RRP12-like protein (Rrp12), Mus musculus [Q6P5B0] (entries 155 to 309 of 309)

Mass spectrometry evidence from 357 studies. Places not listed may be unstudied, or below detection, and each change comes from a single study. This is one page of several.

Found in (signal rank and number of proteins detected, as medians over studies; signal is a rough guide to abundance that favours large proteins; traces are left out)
distal colon | no. 3200 of 6000 (1 study)
peritoneal mast cells | no. 2900 of 4700 (1 study)
cardiac outflow tract | no. 3400 of 6200 (1 study)
liver | no. 3500 of 6500 (25 studies, middle half 2900 to 4100)
Hoxb8-derived macrophages | no. 3100 of 5100 (2 studies, 2600 to 3500)
bone marrow | no. 3800 of 7600 (2 studies, 3500 to 4100)
quadriceps muscle | no. 2800 of 4000 (1 study)
hippocampus | no. 4000 of 7700 (3 studies, 3500 to 4500)
lung fibroblasts | no. 3900 of 7100 (1 study)
soleus muscle | no. 3200 of 4800 (1 study)
brown adipose tissue | no. 3200 of 4700 (1 study)
cerebral cortex | no. 4200 of 7600 (2 studies, 3700 to 4600)
glomeruli | no. 4700 of 9700 (1 study)
skin fibroblasts | no. 3600 of 5400 (1 study)
gonadal white adipocytes | no. 4200 of 7600 (1 study)
hippocampal neurons | no. 4300 of 8000 (1 study)
dorsal root ganglion | no. 4600 of 8800 (2 studies, 3900 to 5400)
stomach | no. 4400 of 8000 (2 studies, 4200 to 4700)
kidney glomerulus | no. 4600 of 8800 (1 study)
forearm bone | no. 4000 of 6400 (1 study)
intestine | no. 4500 of 8000 (1 study)
cardiomyocytes | no. 3800 of 5500 (1 study)
thalamus | no. 4800 of 8800 (1 study)
femur | no. 4100 of 6200 (1 study)
forebrain | no. 4600 of 7600 (1 study)
splenic red pulp macrophages | no. 4300 of 6400 (1 study)
peritoneal macrophages | no. 4400 of 6800 (1 study)
prefrontal cortex | no. 4300 of 6200 (1 study)
lung | no. 4800 of 7900 (7 studies, 1700 to 5800)
thoracic aorta | no. 5200 of 7900 (1 study)

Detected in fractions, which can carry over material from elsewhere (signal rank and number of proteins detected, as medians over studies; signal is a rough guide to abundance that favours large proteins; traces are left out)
embryonic stem cells, mitotic chromosomes | no. 150 of 3100 (1 study)
embryonic stem cells, nuclear extract | no. 180 of 3800 (1 study)
epiblast stem cells, chromatin | no. 200 of 4000 (1 study)
embryonic stem cells, chromatin | no. 180 of 3400 (6 studies, 140 to 430)
early differentiated embryonic stem cells, chromatin | no. 210 of 4200 (1 study)
pluripotent stem cells, chromatin | no. 260 of 5600 (1 study)
leptotene/zygotene spermatocytes, chromatin | no. 170 of 1700 (1 study)
C2C12 cells, nucleus | no. 480 of 5800 (1 study)
placenta, extracellular vesicles | no. 230 of 1200 (1 study)
embryonic stem cells, nucleus | no. 500 of 4200 (3 studies, 390 to 730)
liver, pericentric heterochromatin | no. 370 of 2100 (1 study)
embryonic stem cells, acid-extracted histones | no. 290 of 1200 (1 study)
stem cells, chromatin | no. 580 of 4600 (1 study)
forebrain excitatory neurons, nucleus | no. 460 of 2100 (1 study)
neocortex, 80S ribosomes | no. 480 of 2200 (1 study)
iKras PDAC cells, RNA-bound proteins (OOPS interface) | no. 480 of 2200 (1 study)
mesothelial cells, membranes | no. 1000 of 6000 (1 study)
liver, nucleus | no. 800 of 2800 (1 study)
brain, pericentric heterochromatin | no. 810 of 2800 (1 study)
hepatic stellate cells, membranes | no. 1100 of 3900 (1 study)
small intestinal epithelial cells, membranes | no. 1700 of 6400 (1 study)
bone marrow, cytoplasm | no. 2100 of 7300 (1 study)
bone marrow, membranes | no. 2500 of 8500 (1 study)

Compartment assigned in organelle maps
nucleus | liver, RAW264.7 cells
nucleus, non-chromatin | E14TG2a cells

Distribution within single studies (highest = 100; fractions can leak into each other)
blastocyst 100, morula 81, 8-cell embryo 76, 4-cell embryo 33, down to late 1-cell embryo 9
BV-2 cells 100, microglia 37, cultured microglia 9
dorsal root ganglion 100, paw skin 100, dorsal spinal cord 23
fractions of neural stem cells: nucleus 100, whole 31, cytosol 29

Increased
mouse oocytes and preimplantation embryos; 8-cell embryo vs 4-cell embryo: 2.3x (n=3)
primary B cells from mouse lymph nodes, activated in culture; LPS + IL-4 stimulation vs naive: 4.6x (n=3)
primary B cells from mouse lymph nodes; activated vs naive: 3.4x (n=3)
CD19+ B cells sorted from lymph nodes of adult C57BL/6 mice; LPS and IL-4 (24 h) vs naive: 2.8x (n=3)
splenic CD23+ B cells from mice, purified and stimulated in vitro; TLR9 ligand added vs none, in wild-type B cells stimulated with anti-IgM and anti-CD40: 1.3x (n=4)
B cells purified from lymph nodes of adult C57BL/6 mice; anti-CD40 (40 h) vs naive: 1.5x (n=3)
B cells purified from lymph nodes of adult C57BL/6 mice; anti-CD40 + IL-4 (40 h) vs naive: 2.4x (n=3)
B cells purified from lymph nodes of adult C57BL/6 mice; anti-IgM (40 h) vs naive: 2.3x (n=3)
B cells purified from lymph nodes of adult C57BL/6 mice; anti-IgM + anti-CD40 (40 h) vs naive: 2.6x (n=3); this study has 2 more such comparisons
blastocysts from C57BL/6J female x PWK/PhJ male mice, cultured in vitro from 8-cell embryos vs full-grown oocytes of C57BL/6J female mice; blastocyst vs full-grown oocyte: quantified only in Blastocyst (n=2)
sorted CD45-intermediate B220-intermediate IgM-negative pro- and pre-B cell precursors from bone marrow of mice; leukemia with heterozygous mutant IL7R vs control pro/pre-B cells: 1.7x (n=3)
sorted CD45-intermediate B220-intermediate IgM-negative pro- and pre-B cell precursors from bone marrow of mice; leukemia with homozygous mutant IL7R vs control pro/pre-B cells: 1.9x (n=3)
primary CD4+ T cells from mice transduced with an empty vector; CD3/CD28 activation for 24 h vs non-stimulated, empty vector: 1.7x (n=4)
primary CD4+ T cells from mice transduced with an empty vector; CD3/CD28 activation for 48 h vs non-stimulated, empty vector: 2x (n=4)
activated CD8+ T cells from mice; NAE1 knockout vs wild type: 1.8x (n=4)
CD8+ T cells from wild-type mice; CD3/CD28 stimulation for 48 h vs not stimulated, Foxk1 knockout: 1.7x (n=4)
FFPE colon tissue of mice; DSS colitis vs untreated: 1.9x (n=3)
EpCAM+ colonic epithelial cells sorted from distal colon of C57BL/6 mice; wild-type C. rodentium-attached cells (6 dpi) vs uninfected: 1.7x (n=3)
EpCAM+ colonic epithelial cells sorted from distal colon of C57BL/6 mice; CRM12 C. rodentium-attached cells (6 dpi) vs uninfected: 1.9x (n=3)
mouse embryonic fibroblasts and early iPSC colonies during reprogramming with Yamanaka factors; CYLD-deficient vs wild-type, day 4 of reprogramming: 1.5x (n=3)
mouse E14Tg2a embryonic stem cells; serum/LIF steady state vs 2iL ground state: 1.8x (n=3)
mouse E14Tg2a embryonic stem cells; epiblast-like stem cells (72 h) vs 2iL ground state: 1.6x (n=3)
mouse E14Tg2a embryonic stem cells; 2iL to serum/LIF for 3 days vs 2iL: 1.6x (n=3)
mouse E14Tg2a embryonic stem cells; 2iL to serum/LIF for 7 days vs 2iL: 1.5x (n=3)
forepaws of mice; RDEB vs wild type, 3-4 weeks old: quantified only in RDEB 4 wk (n=3)
heart of young mice; cardiac-specific Cox10 knockout vs wild type: 1.8x (n=5)
immortalized mouse macrophages (wild type); LPS (6 h) vs untreated: 1.6x (n=3)
immortalized mouse macrophages (wild type); LPS (24 h) vs untreated: 1.6x (n=3)
immortalized mouse macrophages with CRISPR MARCKS knockout; LPS (6 h) vs untreated, in MARCKS knockout cells: 1.7x (n=3)
immortalized mouse macrophages with CRISPR MARCKS knockout; LPS (24 h) vs untreated, in MARCKS knockout cells: 1.8x (n=3)
intestinal epithelial cells isolated from the colon of mice; wild-type Citrobacter rodentium infection vs uninfected: 2.3x (n=2)
kidney of male mice; ischemia-reperfusion injury vs sham, both on control diet: 1.9x (n=3)
leukemia stem cell-enriched GFP+Kit+ bone marrow cells from mice transplanted with LSK cells transduced with an oncogene; AML1-ETO-driven vs MLL-AF9-driven leukemia: 3.3x (n=4)
liver of mice; liver-specific Lonp1 knockout vs wild type: 3x (n=3)
mouse MBEC4 brain microvascular endothelial cells; low arginine vs normal arginine medium, both with DMSO: 1.8x (n=3)
mouse MBEC4 brain microvascular endothelial cells; low arginine vs normal arginine medium, both with GCN2iB: 1.7x (n=3)
allograft tumors of mouse melanoma cells grown in C57BL/6 mice; Ndufs4 knockout vs non-targeting control: 1.4x (n=4)
naive CD4+ T cells purified from spleens of mice; 24 h activation with anti-CD3/CD28 vs resting, young mice: 2.5x (n=3)
mouse NIH-3T3 fibroblasts; valinomycin vs vehicle: 2.7x (n=3)
mouse NIH/3T3 fibroblasts; cycloheximide vs control: 1.9x (n=4)
preosteoclasts derived from mouse bone marrow cells cultured with M-CSF; RANKL vs no RANKL, both with M-CSF and arginine: 1.6x (n=4)
sorted male germ cells from mouse testis; round spermatids vs late diplotene spermatocytes: 2.6x (n=3)

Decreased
splenic follicular B cells from mice, sorted and activated in culture with anti-IgM and IL-4 for 24 h; Myc knockout vs control: 2.1x (n=3)
subcellular fractions of mouse Ba/F3 cells expressing FLT3-ITD in the juxtamembrane domain; midostaurin (100 nM, 24 h) vs untreated: 1.7x (n=3)
brain of C57BL/6J mice; 4 weeks vs 1 week of age: 1.6x (n=9)
EpCAM+ colonic epithelial cells sorted from distal colon of C57BL/6 mice; C. rodentium-attached vs non-attached cells, wild-type infection at 6 dpi: 2.1x (n=3)
EpCAM+ colonic epithelial cells sorted from distal colon of C57BL/6 mice; C. rodentium-attached vs non-attached cells, CRM12 infection at 6 dpi: 1.6x (n=3)
cultured dorsal root ganglion explants of adult wild-type mice; oxaliplatin (50 uM, 48 h) vs vehicle: 1.8x (n=4)
cultured dorsal root ganglion explants of adult wild-type mice; oxaliplatin (25 uM, 48 h) vs vehicle: 1.6x (n=4)
chromatin purified by SPACE from 46C mouse embryonic stem cells; 2i + LIF medium vs serum + LIF medium: 2.3x (n=2)
mouse H2.35 liver epithelial cells; 10 µM remdesivir vs infected DMSO control: 1.6x (n=3)
neutrophils differentiated from mouse Hoxb8 cells for 4 days vs mouse Hoxb8 cell-derived progenitors, before differentiation; day 4 neutrophils vs day 0 progenitors, control cells: 4.6x (n=3)
mini-gut organoids grown from mouse Lgr5+ intestinal stem cells in Matrigel; differentiated enterocyte-like state (Wnt inhibition with IWP-2) vs crypt-like state (Wnt stimulation with CHIR99021): 2.3x (n=3)
mini-gut organoids grown in Matrigel from mouse Lgr5+ intestinal stem cells; differentiated (Wnt inhibition, IWP-2) vs crypt-like (Wnt stimulation, CHIR99021): 2.3x (n=3)
kidney of C57BL/6J mice; 4 weeks vs 1 week of age: 2x (n=10)
mouse kidney medullary (KM) cells; ethanol vs untreated, in wild-type cells: 1.8x (n=3)
whole lenses of postnatal day 1 C57BL/6J mice vs whole lenses of embryonic day 15.5 C57BL/6J mice; postnatal day 1 vs embryonic day 15.5, wild type: 1.7x (n=3)
liver of mice; high-fat diet vs normal chow diet: 1.8x (n=8)
macrophages differentiated in culture from mouse Hoxb8 progenitors with M-CSF; poly(I:C) (10 µg/ml, 24 h) vs untrained: 1.8x (n=4)
cultured primary mouse mast cells; IL-4 vs untreated: 1.5x (n=4)
cultured primary mouse mast cells; IgE and IL-4 vs untreated: 2x (n=4)
mouse MH22a hepatoma cells; tirapazamine-resistant subline (kept in 5 µM tirapazamine) vs parental line: 1.4x (n=3)
neocortex lysate of CD-1 mice; E15.5 vs E14: 1.7x (n=3)
oocytes isolated from mouse ovaries; postnatal day 5 vs day 2: 1.7x (n=6)
sorted male germ cells from mouse testis; early diplotene vs late pachytene spermatocytes: 1.7x (n=3)

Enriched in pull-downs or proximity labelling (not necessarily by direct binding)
streptavidin pull-downs of BirA*-fusion proximity labeling in mouse embryonic fibroblasts (MEFs); BirA*-Roquin-1 pull-down vs BirA* alone: 2.1x (n=4)
EU-RNA click-chemistry pull-downs from mouse embryonic stem cells; EU-labelled vs no-EU control, 0 h of NANOG degradation: 5.5x (n=3)
EU-RNA click-chemistry pull-downs from mouse embryonic stem cells; EU-labelled vs no-EU control, 2 h of NANOG degradation: 2.9x (n=3)
oligo-dT pull-downs of mRNA-bound proteins from mouse mIMCD-3 cells; UV-crosslinked vs non-crosslinked oligo-dT pull-down, hypoxia: 2.2x (n=3)
streptavidin pull-downs with biotinylated RNA oligonucleotides from lysate of mouse NSC-34 cells; Biotin-pd7SK pull-down vs scrambled Biotin-scr control: 4.6x (n=3)
anti-EED pull-downs from mouse trophoblast stem cells; EED pull-down from wild-type vs Eed knockout cells: 2.3x (n=3)
anti-KLF5 and control IgG immunoprecipitations from mouse trophoblast stem cells; KLF5 antibody pull-down vs IgG control: quantified only in TSC KLF5 (n=3)

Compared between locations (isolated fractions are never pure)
Mus musculus; brain capillary fraction vs whole brain lysate: 2.2x higher (n=4)
Mus musculus; dorsal spinal cord vs dorsal root ganglia: 4x lower (n=6)
Mus musculus nuclear extract; kidney vs liver, ZT7: 2.2x lower (n=3)
Mus musculus nuclear extract; kidney vs liver, ZT10: 3.9x lower (n=3)
Mus musculus; liver vs brain: 1.6x higher (n=2)
Mus musculus nuclear extract; lung vs liver, ZT7: 3.6x lower (n=3)
mouse neural stem cells; nucleus vs whole cell input: 3.3x higher (n=4)
mouse neural stem cells; nucleus vs cytosol: 3.4x higher (n=4)
Mus musculus; pDC vs cDC2: 2.1x lower (n=4)
Mus musculus T-cell blasts; TIS vs parental cell lysate: 4.3x lower (n=3)
Mus musculus T-cell blasts; exosomes vs parental cell lysate: 5x lower (n=3)
Mus musculus T-cell blasts; TIS vs parental cell lysate: 3.7x lower (n=3)
Mus musculus T-cell blasts; exosomes vs parental cell lysate: 2.6x lower (n=3)

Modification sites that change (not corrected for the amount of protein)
S1050 phosphorylation (Q6P5B0): mouse Ba/F3 pro-B cells expressing JAK2; ruxolitinib and EPO vs EPO alone, wild-type JAK2: 1.9x lower (n=4)
S1069 phosphorylation (Q6P5B0): mouse Ba/F3 pro-B cells expressing JAK2; ruxolitinib and EPO vs EPO alone, wild-type JAK2: quantified only in WT EPO (n=4)
S1081 phosphorylation (Q6P5B0): mouse Ba/F3 pro-B cells expressing JAK2; ruxolitinib and EPO vs EPO alone, wild-type JAK2: 2.5x lower (n=4)
S1214 phosphorylation (Q6P5B0): mouse Ba/F3 pro-B cells expressing JAK2; ruxolitinib and EPO vs EPO alone, wild-type JAK2: 2.8x lower (n=4)
S91 phosphorylation (Q6P5B0): mouse embryonic stem cells (E14TG2a) differentiated towards epiblast-like cells; 1 h of epiblast-like cell induction vs untreated: 2.9x lower (n=4)
S91 phosphorylation (Q6P5B0): mouse embryonic stem cells (E14TG2a) differentiated towards epiblast-like cells; 72 h of epiblast-like cell induction vs untreated: 2x higher (n=4)
S92 phosphorylation (Q6P5B0): mouse embryonic stem cells (E14TG2a) differentiated towards epiblast-like cells; 72 h of epiblast-like cell induction vs untreated: 2.2x higher (n=4)
T88 phosphorylation (Q6P5B0): mouse Ba/F3 pro-B cells expressing JAK2; EPO vs untreated, wild-type JAK2: 2.6x higher (n=4)
T88 phosphorylation (Q6P5B0): mouse Ba/F3 pro-B cells expressing JAK2; ruxolitinib and EPO vs EPO alone, wild-type JAK2: 1.8x lower (n=4)
T94 phosphorylation (Q6P5B0): mouse embryonic stem cells (E14TG2a) differentiated towards epiblast-like cells; 1 h of epiblast-like cell induction vs untreated: 2.9x lower (n=4)
T94 phosphorylation (Q6P5B0): mouse embryonic stem cells (E14TG2a) differentiated towards epiblast-like cells; 72 h of epiblast-like cell induction vs untreated: 2.1x higher (n=4)